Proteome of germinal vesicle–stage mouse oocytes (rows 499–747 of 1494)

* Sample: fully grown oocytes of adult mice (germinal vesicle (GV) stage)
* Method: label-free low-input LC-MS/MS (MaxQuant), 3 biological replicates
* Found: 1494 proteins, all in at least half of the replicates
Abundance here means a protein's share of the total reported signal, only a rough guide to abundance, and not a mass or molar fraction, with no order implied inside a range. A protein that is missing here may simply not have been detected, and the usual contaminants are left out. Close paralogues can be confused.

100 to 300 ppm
* Aars
* Adprh
* Apoo
* Aspscr1
* Atp5k
* Atp6v1g1
* Camk2g
* Capza1
* Cd81
* Cdk1
* Chdh
* Clpb
* Cmas
* Cops8
* Copz1
* Crip2
* Csrp1
* Ctnnb1
* Cyb5b
* Cyc1
* Ddhd1
* Eif1a
* Eif3a
* Fbxw22
* Gatd3a
* Gcat
* Glud1
* Gm9803
* Gnai3
* Gstt2
* Hmgb1
* Hnrnpd
* Hnrnpk
* Hnrnpl
* Idh1
* Idh3b
* Idh3g
* Lancl1
* Lmo7
* Map4
* Myo18a
* Naa16
* Nadk2
* Nap1l1
* Ndufs1
* Nsf
* Nt5c2
* Pafah1b3
* Paip1
* Pank2
* Parl
* Pcca
* Pgls
* Pik3cd
* ppp2r5d
* Ppp5c
* Prdx6
* Prkar1a
* Prkcd
* Psma1
* Psma6
* Psmc1
* Psmc2
* Psmd3
* Q8BU95 (Enoyl-CoA hydratase, mitochondrial)
* Rab3d
* Rab5c
* Rbm38
* Relch
* Rpl13a
* Rpl18a
* Rpl21
* Rpl29
* Rpl30
* Rpl31
* Rps10
* Rps16
* Rps25
* Rps26
* Rps27
* Rps28
* Rps5
* Ruvbl1
* Sars
* Sec31a
* Septin2
* Slc3a2
* Srm
* Strn
* Stx5a
* Syncrip
* Tbca
* Timm44
* Tmed9
* Txnl1
* Txnrd1
* Ube2m
* Ubr4
* Usp14
* Xpo7

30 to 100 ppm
* Abcd3
* Acbd3
* Acot7
* Acot8
* Actr3
* Ada
* Adsl
* Ahcyl2
* Ap1m2
* Ap2m1
* Arl6ip1
* Atad1
* Atl1
* Atp5d
* Atp6v0d1
* Atp6v1c1
* Atp6v1h
* B7U582 (Heat shock protein 70-2)
* Bag6
* Bmp15
* Cars
* Cdc37
* Cdk5
* Cdo1
* Cmpk1
* Cope
* Cox17
* Crym
* Cs
* Csde1
* Ctsd
* Dcaf8
* Dcun1d1
* Ddx4
* Dnajc3
* Dync1i2
* Eef1b2
* Eif2s2
* Eif3b
* Eif3c
* Eif3g
* Eif3i
* Eif3j
* Eif4h
* Eif5
* Elmod2
* Erp29
* Esrp1
* Fbp1
* Fbxw15
* Fermt2
* Fscn1
* Fubp1
* Gm10320
* Gm20683
* Gm20696
* Gnai2
* Gpx1
* Grhpr
* Gys1
* Hadhb
* Hars
* Hat1
* Hnrnpf
* Hnrnpu
* Ifit1bl2
* Ipo9
* Kif14
* Kif2a
* Lamtor1
* Lamtor5
* Ldhd
* Lpin2
* Lsm2
* Lsm6
* Lsm7
* Manf
* Mapk1
* Mapre1
* Mcm6
* Me1
* Mea1
* Mettl7a2
* Mfn1
* Mycbp
* Napa
* Ndufa9
* Nfs1
* Nfxl1
* Nrd1
* Nudcd3
* Nup93
* Osbpl8
* Pcna
* Pdk3
* Pfdn1
* Pfdn2
* Pfn2
* Pgm2l1
* Pgp
* Pigp
* Pin1rt1
* Ppp2cb
* Psap
* Psma2
* Psma3
* Psmd11
* Pttg1
* Puf60
* Rasa1
* Rhot1
* RP23-436K3.4-001
* Rpa1
* Rpe
* Rpl19
* Rpl22
* Rpl24
* Rpl26
* Rpl36
* Rps13
* Rps17
* Rps23
* Sacm1l
* Sacs
* Sec23a
* Sel1l
* Septin11
* Sh3glb2
* Slc25a15
* Snd1
* Snx12
* Snx3
* Sod1
* Sptbn1
* Strap
* Stub1
* Surf4
* Sypl
* Tm9sf2
* Tmed10
* Tmed7
* Tpd52l2
* Trap1
* Tufm
* Ubap2
* Ube2v2
* Uqcrh
* Wars1
* Ywhah